## PUMPKIN (Uridylate kinase PUMPKIN, chloroplastic) in Arabidopsis thaliana

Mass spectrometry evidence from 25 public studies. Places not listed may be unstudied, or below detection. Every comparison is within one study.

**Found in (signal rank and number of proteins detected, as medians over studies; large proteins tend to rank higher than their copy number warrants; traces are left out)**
- rosette: rank 1500 of 3800 (3 studies, 1300 to 2100)
- seedling: rank 2100 of 4900 (10 studies, middle half 1600 to 2500)
- whole plant: rank 2200 of 4600 (4 studies, 1700 to 2900)

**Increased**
- rosette leaves of Arabidopsis thaliana accession Landsberg erecta plants grown under long days, non-aqueous fractionation gradients summed | high light plus heat vs normal conditions, both sampled at 18:00 | quantified only in Ler 18:00 high light (n=3)
- leaves of 5-week-old Arabidopsis thaliana Col-0 plants | 8 h high light vs normal light | 2.4x (n=4)
- leaves of 5-week-old Arabidopsis thaliana Col-0 plants | 8 h high light vs normal light, in deg1 mutant | 2.3x (n=4)
- seedlings of Arabidopsis thaliana Col-0 | clpc1 mutant vs wild type | 3.6x (n=3)
- seedlings of Arabidopsis thaliana Col-0 | gun1-101 clpc1 double mutant (20 days) vs wild type (11 days) | 5.2x (n=3)
- whole seedlings of Arabidopsis thaliana Col-0 grown 3 days in the dark | 24 h white light vs 0 h (etiolated) | 2.2x (n=3)
- whole seedlings of Arabidopsis thaliana Col-0 grown 3 days in the dark | 48 h white light vs 0 h (etiolated) | 2.3x (n=3)
- whole seedlings of Arabidopsis thaliana Col-0 grown 3 days in the dark | 72 h white light vs 0 h (etiolated) | 2x (n=3)
- whole seedlings of Arabidopsis thaliana Col-0 grown 3 days in the dark | 96 h white light vs 0 h (etiolated) | 2.6x (n=3)
- 3-day-old Arabidopsis thaliana seedlings | bpg2 mutant with heterozygous uS10c deletion vs wild type | 5.4x (n=3)
- shoots of Arabidopsis thaliana seedlings | 48 h phosphate resupply vs continued phosphate starvation | 6.4x (n=4)
- shoots of 14-day-old Arabidopsis thaliana seedlings grown on MS Gelzan plates | proUBQ10::sfGFP-MfnG (OMY-producing) vs wild type | 2.3x (n=3)

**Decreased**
- leaves of 28-day-old Arabidopsis thaliana plants | pNHP1 line vs wild type | 2.1x (n=3)
- leaves of 28-day-old Arabidopsis thaliana plants | pNHP2 line vs wild type | 2.3x (n=3)
- seeds of Arabidopsis thaliana accession Cvi-0 vs seeds of Arabidopsis thaliana accession Col-0 | Cvi-0 vs Col-0, imbibed seeds, monosomal fraction | 6.3x (n=3)
- seeds of Arabidopsis thaliana accession Cvi-0 vs seeds of Arabidopsis thaliana accession Col-0 | Cvi-0 vs Col-0, imbibed seeds, polysomal fraction | 9.6x (n=3)
- seedlings of Arabidopsis thaliana Col-0 | 150 mM NaCl for 2 days vs untreated, in Col-0 | 1.8x (n=3)
- 15-day-old Arabidopsis thaliana Col-0 seedlings grown on MS agar with 1% sucrose | cycloheximide (24 h) vs no cycloheximide (24 h), wild type | 2.6x (n=5)
- Arabidopsis thaliana Col-0 plants | carbon starvation vs control with carbon | 34x (n=4)
- Arabidopsis thaliana Col-0 plants | nitrogen starvation vs control with nitrogen | 14x (n=4)
- Arabidopsis thaliana plants | carbon starvation vs control with carbon, in atg5 knockout | 66x (n=4)
- Arabidopsis thaliana plants | carbon starvation vs control with carbon, in atg7 knockout | 61x (n=4); this study has 3 more such comparisons

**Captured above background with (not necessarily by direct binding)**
- shoots of 3-week-old Arabidopsis thaliana seedlings | 5PCP-InsP5 bead pull-down vs control beads | quantified only in InsP7 analog beads (n=2)